# Sphk1 Sphingosine kinase 1 in Rattus norvegicus

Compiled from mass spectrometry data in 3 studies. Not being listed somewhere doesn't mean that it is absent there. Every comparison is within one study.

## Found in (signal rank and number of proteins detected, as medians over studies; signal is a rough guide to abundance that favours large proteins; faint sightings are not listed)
  blood [rank 610 of 1400 (1 study)]
  Sertoli cells [rank 2000 of 4400 (1 study)]
  spermatids [rank 3000 of 4200 (1 study)]
  kidney tubules [rank 3700 of 5900 (1 study)]